## Felis catus Oxysterol-binding protein (OSBP)

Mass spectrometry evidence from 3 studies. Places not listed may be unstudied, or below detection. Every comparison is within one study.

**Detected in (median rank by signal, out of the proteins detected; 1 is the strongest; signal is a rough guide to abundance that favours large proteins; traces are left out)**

- renal medulla — no. 670 of 2400 (1 study)
- renal cortex — no. 1000 of 2600 (1 study)
- oocytes — no. 1200 of 3200 (1 study)
- skeletal muscle — no. 1200 of 2100 (1 study)